Prr18 Proline-rich protein 18, Mus musculus

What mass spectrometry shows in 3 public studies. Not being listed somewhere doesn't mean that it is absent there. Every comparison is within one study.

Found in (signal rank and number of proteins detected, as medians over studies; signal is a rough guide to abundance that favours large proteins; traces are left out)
- spinal cord; rank 3900 of 6900 (1 study)
- primary neurons; rank 5800 of 9200 (1 study)
- brain; rank 6700 of 9900 (1 study)